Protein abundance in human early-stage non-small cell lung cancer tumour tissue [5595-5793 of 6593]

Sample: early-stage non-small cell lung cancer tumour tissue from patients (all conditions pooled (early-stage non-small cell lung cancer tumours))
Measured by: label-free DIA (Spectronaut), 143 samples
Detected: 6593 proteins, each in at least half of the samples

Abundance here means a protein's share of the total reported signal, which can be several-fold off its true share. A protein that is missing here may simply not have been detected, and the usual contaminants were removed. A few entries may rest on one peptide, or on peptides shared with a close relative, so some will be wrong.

5595. GUCY1B1 [Q02153]  4 ppm
5596. TSPAN13 [O95857]  4 ppm
5597. SLBP [Q14493]  4 ppm
5598. MLH1 [P40692]  4 ppm
5599. ABCD4 [O14678]  4 ppm
5600. FOCAD [Q5VW36]  4 ppm
5601. UGT1A7 [Q9HAW7]  4 ppm
5602. TBC1D10C [Q8IV04]  4 ppm
5603. GPC1 [P35052]  4 ppm
5604. STX3 [Q13277]  4 ppm
5605. ZNG1A [Q9BRT8]  4 ppm
5606. IRF4 [Q15306]  4 ppm
5607. DUS1L [Q6P1R4]  4 ppm
5608. CSF1R [P07333]  4 ppm
5609. COQ9 [O75208]  4 ppm
5610. ERBB2 [P04626]  4 ppm
5611. EPM2AIP1 [Q7L775]  4 ppm
5612. SGCD [Q92629]  4 ppm
5613. FNDC3A [Q9Y2H6]  4 ppm
5614. FBXO22 [Q8NEZ5]  4 ppm
5615. WDR45B [Q5MNZ6]  4 ppm
5616. QPRT [Q15274]  4 ppm
5617. ADRA2A [P08913]  4 ppm
5618. ANAPC1 [Q9H1A4]  4 ppm
5619. MFAP2 [P55001]  4 ppm
5620. ITFG1 [Q8TB96]  4 ppm
5621. PSMG1 [O95456]  4 ppm
5622. GSTT2/GSTT2B [P0CG29]  4 ppm
5623. FANCI [Q9NVI1]  4 ppm
5624. CACNA2D2 [Q9NY47]  4 ppm
5625. TENT5C [Q5VWP2]  4 ppm
5626. LCK [P06239]  4 ppm
5627. KCTD14 [Q9BQ13]  3.9 ppm
5628. ARRDC1 [Q8N5I2]  3.9 ppm
5629. NDUFB7 [P17568]  3.9 ppm
5630. SPECC1 [Q5M775]  3.9 ppm
5631. MSH3 [P20585]  3.9 ppm
5632. GIMAP8 [Q8ND71]  3.9 ppm
5633. RCE1 [Q9Y256]  3.9 ppm
5634. FRMD8 [Q9BZ67]  3.9 ppm
5635. NUSAP1 [Q9BXS6]  3.9 ppm
5636. EMB [Q6PCB8]  3.9 ppm
5637. LMF1 [Q96S06]  3.9 ppm
5638. PPFIBP2 [Q8ND30]  3.9 ppm
5639. THNSL1 [Q8IYQ7]  3.9 ppm
5640. NUBP2 [Q9Y5Y2]  3.9 ppm
5641. PTPRK [Q15262]  3.9 ppm
5642. PDPK1 [O15530]  3.9 ppm
5643. ICA1 [Q05084]  3.9 ppm
5644. CKM [P06732]  3.9 ppm
5645. SERPINE1 [P05121]  3.9 ppm
5646. TP63 [Q9H3D4]  3.9 ppm
5647. KLC1 [Q07866]  3.9 ppm
5648. HERC4 [Q5GLZ8]  3.9 ppm
5649. GPX2 [P18283]  3.9 ppm
5650. CA12 [O43570]  3.9 ppm
5651. ZNRD2 [O60232]  3.9 ppm
5652. KLHL22 [Q53GT1]  3.9 ppm
5653. IFI44 [Q8TCB0]  3.9 ppm
5654. NUP188 [Q5SRE5]  3.8 ppm
5655. CDC40 [O60508]  3.8 ppm
5656. CLDN7 [O95471]  3.8 ppm
5657. GCAT [O75600]  3.8 ppm
5658. MACO1 [Q8N5G2]  3.8 ppm
5659. H2BC1 [Q96A08]  3.8 ppm
5660. PPP1R3D [O95685]  3.8 ppm
5661. GOSR1 [O95249]  3.8 ppm
5662. UQCC1 [Q9NVA1]  3.8 ppm
5663. SRSF10 [O75494]  3.8 ppm
5664. LPIN2 [Q92539]  3.8 ppm
5665. SMAD4 [Q13485]  3.8 ppm
5666. FRYL [O94915]  3.8 ppm
5667. CALB2 [P22676]  3.8 ppm
5668. AOC1 [P19801]  3.8 ppm
5669. HLA-DMA [P28067]  3.8 ppm
5670. TRIR [Q9BQ61]  3.8 ppm
5671. SORL1 [Q92673]  3.8 ppm
5672. HDAC2 [Q92769]  3.8 ppm
5673. KSR1 [Q8IVT5]  3.8 ppm
5674. DCLK1 [O15075]  3.8 ppm
5675. TBC1D4 [O60343]  3.8 ppm
5676. KCTD1 [Q719H9]  3.8 ppm
5677. TRIM27 [P14373]  3.8 ppm
5678. RRAS2 [P62070]  3.8 ppm
5679. ARID2 [Q68CP9]  3.7 ppm
5680. YIPF1 [Q9Y548]  3.7 ppm
5681. WDR46 [O15213]  3.7 ppm
5682. SAMD4B [Q5PRF9]  3.7 ppm
5683. CTDSPL2 [Q05D32]  3.7 ppm
5684. RGN [Q15493]  3.7 ppm
5685. SLC9A9 [Q8IVB4]  3.7 ppm
5686. HMGN5 [P82970]  3.7 ppm
5687. EFNB1 [P98172]  3.7 ppm
5688. SERPINB13 [Q9UIV8]  3.7 ppm
5689. NFXL1 [Q6ZNB6]  3.7 ppm
5690. RABGEF1 [Q9UJ41]  3.7 ppm
5691. IMUP [Q9GZP8]  3.7 ppm
5692. MED24 [O75448]  3.7 ppm
5693. NOP10 [Q9NPE3]  3.7 ppm
5694. WDR3 [Q9UNX4]  3.7 ppm
5695. BMP2K [Q9NSY1]  3.7 ppm
5696. CUL7 [Q14999]  3.7 ppm
5697. BRAT1 [Q6PJG6]  3.7 ppm
5698. PELP1 [Q8IZL8]  3.7 ppm
5699. NT5C3B [Q969T7]  3.7 ppm
5700. C4A [P0C0L4]  3.6 ppm
5701. VNN2 [O95498]  3.6 ppm
5702. CSF1 [P09603]  3.6 ppm
5703. RBM27 [Q9P2N5]  3.6 ppm
5704. RFXAP [O00287]  3.6 ppm
5705. ZFX/ZFY [P17010]  3.6 ppm
5706. PSME4 [Q14997]  3.6 ppm
5707. SRPX2 [O60687]  3.6 ppm
5708. FGL1 [Q08830]  3.6 ppm
5709. EMC4 [Q5J8M3]  3.6 ppm
5710. RBMY1A1/RBMY1B/RBMY1D [P0DJD3]  3.6 ppm
5711. MMP8 [P22894]  3.6 ppm
5712. SCRN3 [Q0VDG4]  3.6 ppm
5713. STEEP1 [Q9H5V9]  3.6 ppm
5714. IGKV1-16 [P04430]  3.6 ppm
5715. VPS37A [Q8NEZ2]  3.6 ppm
5716. TPPP [O94811]  3.6 ppm
5717. TTC5 [Q8N0Z6]  3.6 ppm
5718. GREM1 [O60565]  3.6 ppm
5719. KIAA2013 [Q8IYS2]  3.6 ppm
5720. ANKRD17 [O75179]  3.6 ppm
5721. VSTM2L [Q96N03]  3.6 ppm
5722. MORC3 [Q14149]  3.6 ppm
5723. GLUD2 [P49448]  3.6 ppm
5724. P3H4 [Q92791]  3.6 ppm
5725. DOCK5 [Q9H7D0]  3.6 ppm
5726. GATAD2A [Q86YP4]  3.6 ppm
5727. RPTOR [Q8N122]  3.6 ppm
5728. INTS9 [Q9NV88]  3.6 ppm
5729. SAMD9 [Q5K651]  3.6 ppm
5730. DENND4C [Q5VZ89]  3.6 ppm
5731. SGSM3 [Q96HU1]  3.6 ppm
5732. TSPAN8 [P19075]  3.5 ppm
5733. VPS26C [O14972]  3.5 ppm
5734. XPC [Q01831]  3.5 ppm
5735. PHYH [O14832]  3.5 ppm
5736. CAMSAP3 [Q9P1Y5]  3.5 ppm
5737. CIAO2B [Q9Y3D0]  3.5 ppm
5738. IL1RAP [Q9NPH3]  3.5 ppm
5739. COPZ2 [Q9P299]  3.5 ppm
5740. ARFRP1 [Q13795]  3.5 ppm
5741. PIK3C2A [O00443]  3.5 ppm
5742. ABI2 [Q9NYB9]  3.5 ppm
5743. NGFR [P08138]  3.5 ppm
5744. MAP1LC3B/MAP1LC3B2 [Q9GZQ8]  3.5 ppm
5745. DENND2D [Q9H6A0]  3.5 ppm
5746. CTH [P32929]  3.5 ppm
5747. CTCF [P49711]  3.5 ppm
5748. COMMD3 [Q9UBI1]  3.5 ppm
5749. CD36 [P16671]  3.5 ppm
5750. TSKU [Q8WUA8]  3.5 ppm
5751. TIMM29 [Q9BSF4]  3.5 ppm
5752. IRF9 [Q00978]  3.5 ppm
5753. CLDN10 [P78369]  3.5 ppm
5754. NENF [Q9UMX5]  3.5 ppm
5755. SLC4A1AP [Q9BWU0]  3.5 ppm
5756. METRNL [Q641Q3]  3.5 ppm
5757. FOLH1 [Q04609]  3.5 ppm
5758. PLXNA2 [O75051]  3.5 ppm
5759. ANKZF1 [Q9H8Y5]  3.5 ppm
5760. IGHV4-34 [P06331]  3.5 ppm
5761. CWC22 [Q9HCG8]  3.4 ppm
5762. GPRIN3 [Q6ZVF9]  3.4 ppm
5763. SCGN [O76038]  3.4 ppm
5764. IFI44L [Q53G44]  3.4 ppm
5765. PCDH1 [Q08174]  3.4 ppm
5766. PLAU [P00749]  3.4 ppm
5767. MICAL2 [O94851]  3.4 ppm
5768. RARRES1 [P49788]  3.4 ppm
5769. CIP2A [Q8TCG1]  3.4 ppm
5770. JUN [P05412]  3.4 ppm
5771. UBE2R2 [Q712K3]  3.4 ppm
5772. WDR55 [Q9H6Y2]  3.4 ppm
5773. SASH3 [O75995]  3.4 ppm
5774. RASSF5 [Q8WWW0]  3.4 ppm
5775. TPD52L1 [Q16890]  3.4 ppm
5776. CCDC186 [Q7Z3E2]  3.4 ppm
5777. CD99L2 [Q8TCZ2]  3.4 ppm
5778. LRRC25 [Q8N386]  3.4 ppm
5779. SCD5 [Q86SK9]  3.4 ppm
5780. CFAP298 [P57076]  3.4 ppm
5781. FCN3 [O75636]  3.4 ppm
5782. DIS3L2 [Q8IYB7]  3.4 ppm
5783. NECTIN4 [Q96NY8]  3.4 ppm
5784. HERC5 [Q9UII4]  3.4 ppm
5785. REPS1 [Q96D71]  3.4 ppm
5786. CACNA2D1 [P54289]  3.4 ppm
5787. RB1 [P06400]  3.4 ppm
5788. ITGA7 [Q13683]  3.4 ppm
5789. PLCB2 [Q00722]  3.3 ppm
5790. PLXDC2 [Q6UX71]  3.3 ppm
5791. IP6K1 [Q92551]  3.3 ppm
5792. CRYBG3 [Q68DQ2]  3.3 ppm
5793. ZNF318 [Q5VUA4]  3.3 ppm